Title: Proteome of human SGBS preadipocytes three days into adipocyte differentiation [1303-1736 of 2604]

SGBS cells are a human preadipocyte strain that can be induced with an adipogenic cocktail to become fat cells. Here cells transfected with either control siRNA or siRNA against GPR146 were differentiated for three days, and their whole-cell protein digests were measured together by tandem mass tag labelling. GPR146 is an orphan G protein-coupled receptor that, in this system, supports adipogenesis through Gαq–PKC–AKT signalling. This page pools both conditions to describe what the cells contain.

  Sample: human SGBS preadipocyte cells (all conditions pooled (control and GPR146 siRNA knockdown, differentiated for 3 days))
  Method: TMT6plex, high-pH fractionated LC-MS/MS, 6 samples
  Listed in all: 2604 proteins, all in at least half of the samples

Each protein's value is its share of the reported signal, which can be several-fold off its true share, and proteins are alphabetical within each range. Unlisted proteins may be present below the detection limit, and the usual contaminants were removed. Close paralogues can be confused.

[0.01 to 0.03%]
Gene	Protein
AASS	Alpha-aminoadipic semialdehyde synthase, mitochondrial
ABCA6	ATP-binding cassette sub-family A member 6
ACAD9	Complex I assembly factor ACAD9, mitochondrial
ACTL6A	Actin-like protein 6A
ACTR1B	Beta-centractin
ADAM10	Disintegrin and metalloproteinase domain-containing protein 10
ADK	Adenosine kinase
ADRM1	Proteasomal ubiquitin receptor ADRM1
AIFM2	Ferroptosis suppressor protein 1
AIMP1	Aminoacyl tRNA synthase complex-interacting multifunctional protein 1
AKR1C3	Aldo-keto reductase family 1 member C3
AKT1	RAC-alpha serine/threonine-protein kinase
ANP32E	Acidic leucine-rich nuclear phosphoprotein 32 family member E
ANTXR2	Anthrax toxin receptor 2
AP1M1	AP-1 complex subunit mu-1
AP3S1	AP-3 complex subunit sigma-1
APEH	Acylamino-acid-releasing enzyme
ARF6	ADP-ribosylation factor 6
ARHGAP17	Rho GTPase-activating protein 17
ARHGEF2	Rho guanine nucleotide exchange factor 2
ARL1	ADP-ribosylation factor-like protein 1
ARL6IP4	ADP-ribosylation factor-like protein 6-interacting protein 4
ARPP19	cAMP-regulated phosphoprotein 19
ARSB	Arylsulfatase B
ASAH1	Acid ceramidase
ASAP2	Arf-GAP with SH3 domain, ANK repeat and PH domain-containing protein 2
ATG7	Ubiquitin-like modifier-activating enzyme ATG7
ATP13A1	Endoplasmic reticulum transmembrane helix translocase
ATP5PB	ATP synthase peripheral stalk subunit b, mitochondrial
ATP6V0A1	V-type proton ATPase 116 kDa subunit a 1
ATP6V1F	V-type proton ATPase subunit F
BAG2	BAG family molecular chaperone regulator 2
BCAT1	Branched-chain-amino-acid aminotransferase, cytosolic
BICD2	Protein bicaudal D homolog 2
BIN1	Myc box-dependent-interacting protein 1
BLMH	Bleomycin hydrolase
BLVRA	Biliverdin reductase A
CACNA2D1	Voltage-dependent calcium channel subunit alpha-2/delta-1
CAPRIN1	Caprin-1
CBX1	Chromobox protein homolog 1
CCDC22	Coiled-coil domain-containing protein 22
CCDC47	PAT complex subunit CCDC47
CCDC6	Coiled-coil domain-containing protein 6
CCN1	CCN family member 1
CD9	CD9 antigen
CD99L2	CD99 antigen-like protein 2
CDC42EP4	Cdc42 effector protein 4
CDH2	Cadherin-2
CERT1	Ceramide transfer protein
CLIP1	CAP-Gly domain-containing linker protein 1
CNN1	Calponin-1
COG5	Conserved oligomeric Golgi complex subunit 5
COL2A1	Collagen alpha-1(II) chain
COPS4	COP9 signalosome complex subunit 4
COPS5	COP9 signalosome complex subunit 5
COPZ1	Coatomer subunit zeta-1
COX5A	Cytochrome c oxidase subunit 5A, mitochondrial
COX6B1	Cytochrome c oxidase subunit 6B1
COX7C	Cytochrome c oxidase subunit 7C, mitochondrial
CPT2	Carnitine O-palmitoyltransferase 2, mitochondrial
CRYAB	Alpha-crystallin B chain
CRYZ	Quinone oxidoreductase
CSK	Tyrosine-protein kinase CSK
CTBP1	C-terminal-binding protein 1
CTH	Cystathionine gamma-lyase
CTNND1	Catenin delta-1
CTPS1	CTP synthase 1
CUTA	Protein CutA
DARS2	Aspartate--tRNA ligase, mitochondrial
DCN	Decorin
DCXR	L-xylulose reductase
DDT	D-dopachrome decarboxylase
DDX18	ATP-dependent RNA helicase DDX18
DDX6	Probable ATP-dependent RNA helicase DDX6
DENR	Density-regulated protein
DHX29	ATP-dependent RNA helicase DHX29
DIABLO	Diablo IAP-binding mitochondrial protein
DIAPH1	Protein diaphanous homolog 1
DKC1	H/ACA ribonucleoprotein complex subunit DKC1
DLGAP4	Disks large-associated protein 4
DNAJC10	DnaJ homolog subfamily C member 10
DNAJC2	DnaJ homolog subfamily C member 2
DNAJC5	DnaJ homolog subfamily C member 5
DNAJC8	DnaJ homolog subfamily C member 8
DNPEP	Aspartyl aminopeptidase
DPH5	Diphthine methyl ester synthase
DPM1	Dolichol-phosphate mannosyltransferase subunit 1
DPP3	Dipeptidyl peptidase 3
DPP4	Dipeptidyl peptidase 4
DPP9	Dipeptidyl peptidase 9
ECE1	Endothelin-converting enzyme 1
ECI2	Enoyl-CoA delta isomerase 2
EHBP1	EH domain-binding protein 1
EIF2A	Eukaryotic translation initiation factor 2A
EIF4G2	Eukaryotic translation initiation factor 4 gamma 2
EMD	Emerin
ENAH	Protein enabled homolog
ENO3	Beta-enolase
ENPP1	Ectonucleotide pyrophosphatase/phosphodiesterase family member 1
EPS15	Epidermal growth factor receptor substrate 15
EPS8L2	Epidermal growth factor receptor kinase substrate 8-like protein 2
ERLIN1	Erlin-1
ERLIN2	Erlin-2
ETF1	Eukaryotic peptide chain release factor subunit 1
EXOC1	Exocyst complex component 1
FAM114A2	Protein FAM114A2
FAM162A	Protein FAM162A
FAM3C	Protein FAM3C
FARP1	FERM, ARHGEF and pleckstrin domain-containing protein 1
FARSA	Phenylalanine--tRNA ligase alpha subunit
FKBP1A	Peptidyl-prolyl cis-trans isomerase FKBP1A
FTH1	Ferritin heavy chain
FUBP3	Far upstream element-binding protein 3
FYN	Tyrosine-protein kinase Fyn
GAA	Lysosomal alpha-glucosidase
GEMIN5	Gem-associated protein 5
GGCT	Gamma-glutamylcyclotransferase
GLOD4	Glyoxalase domain-containing protein 4
GMPPA	Mannose-1-phosphate guanylyltransferase regulatory subunit alpha
GNL3	Guanine nucleotide-binding protein-like 3
GNPDA2	Glucosamine-6-phosphate deaminase 2
GOLGA4	Golgin subfamily A member 4
GOLIM4	Golgi integral membrane protein 4
GOLT1B	Vesicle transport protein GOT1B
GPX4	Phospholipid hydroperoxide glutathione peroxidase GPX4
GTPBP4	GTP-binding protein 4
GYG1	Glycogenin-1
GYS1	Glycogen [starch] synthase, muscle
H2AC20	Histone H2A type 2-C
H2AZ2	Histone H2A.V
HBS1L	HBS1-like protein
HDGFL2	Hepatoma-derived growth factor-related protein 2
HLA-A	HLA class I histocompatibility antigen, A alpha chain
HLA-B	HLA class I histocompatibility antigen, B alpha chain
HMOX2	Heme oxygenase 2
HNMT	Histamine N-methyltransferase
HOOK3	Protein Hook homolog 3
IARS2	Isoleucine--tRNA ligase, mitochondrial
IDH2	Isocitrate dehydrogenase [NADP], mitochondrial
IDH3G	Isocitrate dehydrogenase [NAD] subunit gamma, mitochondrial
IFIT3	Interferon-induced protein with tetratricopeptide repeats 3
IFIT5	Interferon-induced protein with tetratricopeptide repeats 5
IGBP1	Immunoglobulin-binding protein 1
IGF2BP2	Insulin-like growth factor 2 mRNA-binding protein 2
IMPDH1	Inosine-5'-monophosphate dehydrogenase 1
ISOC1	Isochorismatase domain-containing protein 1
ISOC2	Isochorismatase domain-containing protein 2
IST1	IST1 homolog
ITGA7	Integrin alpha-7
IVD	Isovaleryl-CoA dehydrogenase, mitochondrial
KANK2	KN motif and ankyrin repeat domain-containing protein 2
KCTD12	BTB/POZ domain-containing protein KCTD12
KIF7	Kinesin-like protein KIF7
LBR	Delta(14)-sterol reductase LBR
LGMN	Legumain
LIPA	Lysosomal acid lipase/cholesteryl ester hydrolase
LMCD1	LIM and cysteine-rich domains protein 1
LMOD1	Leiomodin-1
LPAR1	Lysophosphatidic acid receptor 1
LSM7	U6 snRNA-associated Sm-like protein LSm7
LSS	Lanosterol synthase
LUC7L2	Putative RNA-binding protein Luc7-like 2
MAGED2	Melanoma-associated antigen D2
MAP1S	Microtubule-associated protein 1S
MAP2K2	Dual specificity mitogen-activated protein kinase kinase 2
MARCKSL1	MARCKS-related protein
MAVS	Mitochondrial antiviral-signaling protein
MCCC1	Methylcrotonoyl-CoA carboxylase subunit alpha, mitochondrial
MCU	Calcium uniporter protein, mitochondrial
MMP2	72 kDa type IV collagenase
MMUT	Methylmalonyl-CoA mutase, mitochondrial
MOXD1	DBH-like monooxygenase protein 1
MPRIP	Myosin phosphatase Rho-interacting protein
MRPL12	Large ribosomal subunit protein bL12m
MRPL17	Large ribosomal subunit protein bL17m
MRPL39	Large ribosomal subunit protein mL39
MRPL41	Large ribosomal subunit protein mL41
MRPL46	Large ribosomal subunit protein mL46
MRPS27	Small ribosomal subunit protein mS27
MRPS31	Small ribosomal subunit protein mS31
MRPS6	Small ribosomal subunit protein bS6m
MT-CO2	Cytochrome c oxidase subunit 2
MVD	Diphosphomevalonate decarboxylase
MYBBP1A	Myb-binding protein 1A
NAA25	N-alpha-acetyltransferase 25, NatB auxiliary subunit
NACA2	Nascent polypeptide-associated complex subunit alpha-2
NAE1	NEDD8-activating enzyme E1 regulatory subunit
NAT10	RNA cytidine acetyltransferase
NCK1	SH2/SH3 adapter protein NCK1
NDUFA10	NADH dehydrogenase [ubiquinone] 1 alpha subcomplex subunit 10, mitochondrial
NDUFA12	NADH dehydrogenase [ubiquinone] 1 alpha subcomplex subunit 12
NDUFB9	NADH dehydrogenase [ubiquinone] 1 beta subcomplex subunit 9
NDUFS2	NADH dehydrogenase [ubiquinone] iron-sulfur protein 2, mitochondrial
NDUFV2	NADH dehydrogenase [ubiquinone] flavoprotein 2, mitochondrial
NHLRC2	NHL repeat-containing protein 2
NIBAN2	Protein Niban 2
NIPSNAP1	Protein NipSnap homolog 1
NIT2	Omega-amidase NIT2
NRBP1	Nuclear receptor-binding protein
NRCAM	Neuronal cell adhesion molecule
NUP133	Nuclear pore complex protein Nup133
OCIAD1	OCIA domain-containing protein 1
OPLAH	5-oxoprolinase
PAWR	PRKC apoptosis WT1 regulator protein
PCNA	Proliferating cell nuclear antigen
PCYT1A	Choline-phosphate cytidylyltransferase A
PDE12	2',5'-phosphodiesterase 12
PDLIM7	PDZ and LIM domain protein 7
PFDN2	Prefoldin subunit 2
PFKM	ATP-dependent 6-phosphofructokinase, muscle type
PGAM5	Serine/threonine-protein phosphatase PGAM5, mitochondrial
PGLS	6-phosphogluconolactonase
PIK3R1	Phosphatidylinositol 3-kinase regulatory subunit alpha
PIN1	Peptidyl-prolyl cis-trans isomerase NIMA-interacting 1
PITPNA	Phosphatidylinositol transfer protein alpha isoform
PITPNB	Phosphatidylinositol transfer protein beta isoform
PLAUR	Urokinase plasminogen activator surface receptor
PLCD1	1-phosphatidylinositol 4,5-bisphosphate phosphodiesterase delta-1
PLIN2	Perilipin-2
PML	Protein PML
PMM2	Phosphomannomutase 2
PNPO	Pyridoxine-5'-phosphate oxidase
POFUT2	GDP-fucose protein O-fucosyltransferase 2
POLR2E	DNA-directed RNA polymerases I, II, and III subunit RPABC1
PON2	Serum paraoxonase/arylesterase 2
PPID	Peptidyl-prolyl cis-trans isomerase D
PPIL1	Peptidyl-prolyl cis-trans isomerase-like 1
PPME1	Protein phosphatase methylesterase 1
PPP2CB	Serine/threonine-protein phosphatase 2A catalytic subunit beta isoform
PPP2R2A	Serine/threonine-protein phosphatase 2A 55 kDa regulatory subunit B alpha isoform
PPP2R5D	Serine/threonine-protein phosphatase 2A 56 kDa regulatory subunit delta isoform
PPP3CA	Protein phosphatase 3 catalytic subunit alpha
PPP6R3	Serine/threonine-protein phosphatase 6 regulatory subunit 3
PRKAA1	5'-AMP-activated protein kinase catalytic subunit alpha-1
PRKAB1	5'-AMP-activated protein kinase subunit beta-1
PRKCA	Protein kinase C alpha type
PRKRA	Interferon-inducible double-stranded RNA-dependent protein kinase activator A
PRPF3	U4/U6 small nuclear ribonucleoprotein Prp3
PRPF6	Pre-mRNA-processing factor 6
PRRC1	Protein PRRC1
PSIP1	PC4 and SFRS1-interacting protein
PSMB10	Proteasome subunit beta type-10
PSMB4	Proteasome subunit beta type-4
PSMB5	Proteasome subunit beta type-5
PSMC6	26S proteasome regulatory subunit 10B
PSMD5	26S proteasome non-ATPase regulatory subunit 5
PTCD3	Small ribosomal subunit protein mS39
PTGES2	Prostaglandin E synthase 2
PTPRG	Receptor-type tyrosine-protein phosphatase gamma
PURA	Transcriptional activator protein Pur-alpha
PWP1	Periodic tryptophan protein 1 homolog
RAB6A	Ras-related protein Rab-6A
RAC1	Ras-related C3 botulinum toxin substrate 1
RALY	RNA-binding protein Raly
RANBP3	Ran-binding protein 3
RAP2B	Ras-related protein Rap-2b
RBM3	RNA-binding protein 3
RBPMS	RNA-binding protein with multiple splicing
REXO2	Oligoribonuclease, mitochondrial
RHOG	Rho-related GTP-binding protein RhoG
RHOT2	Mitochondrial Rho GTPase 2
RMDN3	Regulator of microtubule dynamics protein 3
RNPS1	RNA-binding protein with serine-rich domain 1
RO60	RNA-binding protein RO60
RPL18	Large ribosomal subunit protein eL18
RPL24	Large ribosomal subunit protein eL24
RPL26	Large ribosomal subunit protein uL24
RPL30	Large ribosomal subunit protein eL30
RPL36AL	Ribosomal protein eL42-like
RPS10	Small ribosomal subunit protein eS10
RPS10P5	Putative ribosomal protein eS10-like
RPS20	Small ribosomal subunit protein uS10
RPS24	Small ribosomal subunit protein eS24
RTCA	RNA 3'-terminal phosphate cyclase
S100A16	Protein S100-A16
SAFB2	Scaffold attachment factor B2
SASH1	SAM and SH3 domain-containing protein 1
SCAMP1	Secretory carrier-associated membrane protein 1
SEC24A	Protein transport protein Sec24A
SEC24B	Protein transport protein Sec24B
SEC24C	Protein transport protein Sec24C
SEC61A1	Protein transport protein Sec61 subunit alpha isoform 1
SFXN1	Sideroflexin-1
SGTA	Small glutamine-rich tetratricopeptide repeat-containing protein alpha
SH3D19	SH3 domain-containing protein 19
SH3GLB1	Endophilin-B1
SLC1A5	Neutral amino acid transporter B(0)
SLC25A12	Electrogenic aspartate/glutamate antiporter SLC25A12, mitochondrial
SLC25A20	Mitochondrial carnitine/acylcarnitine carrier protein
SLC27A1	Long-chain fatty acid transport protein 1
SMARCA5	SWI/SNF-related matrix-associated actin-dependent regulator of chromatin subfamily A member 5
SNRNP70	U1 small nuclear ribonucleoprotein 70 kDa
SNRPB2	U2 small nuclear ribonucleoprotein B''
SNX3	Sorting nexin-3
SON	Protein SON
SPTLC1	Serine palmitoyltransferase 1
SRI	Sorcin
SRP14	Signal recognition particle 14 kDa protein
SRPRA	Signal recognition particle receptor subunit alpha
SRRM1	Serine/arginine repetitive matrix protein 1
SSRP1	FACT complex subunit SSRP1
STAM	Signal transducing adapter molecule 1
STK24	Serine/threonine-protein kinase 24
STK38	Serine/threonine-protein kinase 38
STX5	Syntaxin-5
STX7	Syntaxin-7
SUB1	Activated RNA polymerase II transcriptional coactivator p15
SYNPO	Synaptopodin
TBC1D23	TBC1 domain family member 23
TCIRG1	V-type proton ATPase 116 kDa subunit a 3
TCOF1	Treacle protein
THY1	Thy-1 membrane glycoprotein
TIMP1	Metalloproteinase inhibitor 1
TMED9	Transmembrane emp24 domain-containing protein 9
TMX1	Thioredoxin-related transmembrane protein 1
TNPO2	Transportin-2
TRIAP1	TP53-regulated inhibitor of apoptosis 1
TSC22D2	TSC22 domain family protein 2
TSG101	Tumor susceptibility gene 101 protein
TST	Thiosulfate sulfurtransferase
TUBA4A	Tubulin alpha-4A chain
TXLNA	Alpha-taxilin
UBA6	Ubiquitin-like modifier-activating enzyme 6
UBE2M	NEDD8-conjugating enzyme Ubc12
UBE2N	Ubiquitin-conjugating enzyme E2 N
UFL1	E3 UFM1-protein ligase 1
UROD	Uroporphyrinogen decarboxylase
USP9X	Ubiquitin carboxyl-terminal hydrolase 9X
VAMP3	Vesicle-associated membrane protein 3
VAPB	Vesicle-associated membrane protein-associated protein B/C
VPS13C	Intermembrane lipid transfer protein VPS13C
WASF2	Actin-binding protein WASF2
YTHDF3	YTH domain-containing family protein 3
ZC3H15	Zinc finger CCCH domain-containing protein 15
ZW10	Centromere/kinetochore protein zw10 homolog

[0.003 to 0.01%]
Gene	Description
ACP2	Lysosomal acid phosphatase
ALDH3A2	Aldehyde dehydrogenase family 3 member A2
ALYREF	THO complex subunit 4
ARMC8	Armadillo repeat-containing protein 8
ARPC5L	Actin-related protein 2/3 complex subunit 5-like protein
ATP5MF	ATP synthase F(0) complex subunit f, mitochondrial
ATP6V0D1	V-type proton ATPase subunit d 1
ATP6V1H	V-type proton ATPase subunit H
ATXN7L3B	Ataxin-7-like protein 3B
C12orf57	Protein C10
CAB39	Calcium-binding protein 39
CACYBP	Calcyclin-binding protein
CBR3	Carbonyl reductase [NADPH] 3
CCAR1	Cell division cycle and apoptosis regulator protein 1
CCDC124	Coiled-coil domain-containing protein 124
CDC5L	Cell division cycle 5-like protein
CMAS	N-acylneuraminate cytidylyltransferase
COA3	Cytochrome c oxidase assembly factor 3 homolog, mitochondrial
CSNK2A1	Casein kinase II subunit alpha
CTSC	Dipeptidyl peptidase 1
DCPS	m7GpppX diphosphatase
DCUN1D3	DCN1-like protein 3
DDX46	Probable ATP-dependent RNA helicase DDX46
DNAJB1	DnaJ homolog subfamily B member 1
DTYMK	Thymidylate kinase
DUT	Deoxyuridine 5'-triphosphate nucleotidohydrolase, mitochondrial
EDC4	Enhancer of mRNA-decapping protein 4
EIF2B1	Translation initiation factor eIF2B subunit alpha
ELOC	Elongin-C
EMC2	ER membrane protein complex subunit 2
EMC8	ER membrane protein complex subunit 8
ENOPH1	Enolase-phosphatase E1
ERC1	ELKS/Rab6-interacting/CAST family member 1
ERO1A	ERO1-like protein alpha
EXOC8	Exocyst complex component 8
FHIP2A	FHF complex subunit HOOK interacting protein 2A
FLOT1	Flotillin-1
GALE	UDP-glucose 4-epimerase
GFM1	Elongation factor G, mitochondrial
GPHN	Gephyrin
H1-0	Histone H1.0
H2BC18	Histone H2B type 2-F
HACD3	Very-long-chain (3R)-3-hydroxyacyl-CoA dehydratase 3
HMBS	Porphobilinogen deaminase
IPO4	Importin-4
ITGAE	Integrin alpha-E
KHDRBS1	KH domain-containing, RNA-binding, signal transduction-associated protein 1
LAMP2	Lysosome-associated membrane glycoprotein 2
LPIN1	Phosphatidate phosphatase LPIN1
LSM3	U6 snRNA-associated Sm-like protein LSm3
MBNL1	Muscleblind-like protein 1
MFN2	Mitofusin-2
MRPS5	Small ribosomal subunit protein uS5m
MYO1E	Unconventional myosin-Ie
MYO9B	Unconventional myosin-IXb
NDUFB7	NADH dehydrogenase [ubiquinone] 1 beta subcomplex subunit 7
NFKB2	Nuclear factor NF-kappa-B p100 subunit
NSUN2	RNA cytosine C(5)-methyltransferase NSUN2
NUDT2	Bis(5'-nucleosyl)-tetraphosphatase [asymmetrical]
NUDT21	Cleavage and polyadenylation specificity factor subunit 5
NUFIP2	FMR1-interacting protein NUFIP2
PFDN6	Prefoldin subunit 6
PIP4K2A	Phosphatidylinositol 5-phosphate 4-kinase type-2 alpha
POSTN	Periostin
POTEKP	Putative beta-actin-like protein 3
PTGS1	Prostaglandin G/H synthase 1
QDPR	Dihydropteridine reductase
RAB23	Ras-related protein Rab-23
RCC2	Protein RCC2
RECK	Reversion-inducing cysteine-rich protein with Kazal motifs
RIC8A	Chaperone Ric-8A
ROCK1	Rho-associated protein kinase 1
SARNP	SAP domain-containing ribonucleoprotein
SCAMP3	Secretory carrier-associated membrane protein 3
SERPINB1	Leukocyte elastase inhibitor
SF1	Splicing factor 1
SLC27A4	Long-chain fatty acid transport protein 4
SMAP	Small acidic protein
STAM2	Signal transducing adapter molecule 2
STAT2	Signal transducer and activator of transcription 2
STX12	Syntaxin-12
TIMP3	Metalloproteinase inhibitor 3
TJP1	Tight junction protein 1
TMX2	Thioredoxin-related transmembrane protein 2
TPP1	Tripeptidyl-peptidase 1
TRIR	Telomerase RNA component interacting RNase
TRNT1	CCA tRNA nucleotidyltransferase 1, mitochondrial
TTLL12	Tubulin--tyrosine ligase-like protein 12
TYMP	Thymidine phosphorylase
UBE3C	Ubiquitin-protein ligase E3C
UBTF	Nucleolar transcription factor 1
UBXN4	UBX domain-containing protein 4
UCHL5	Ubiquitin carboxyl-terminal hydrolase isozyme L5
VPS35L	VPS35 endosomal protein-sorting factor-like
VPS4B	Vacuolar protein sorting-associated protein 4B
VTA1	Vacuolar protein sorting-associated protein VTA1 homolog
WDR44	WD repeat-containing protein 44
XRN2	5'-3' exoribonuclease 2
YARS2	Tyrosine--tRNA ligase, mitochondrial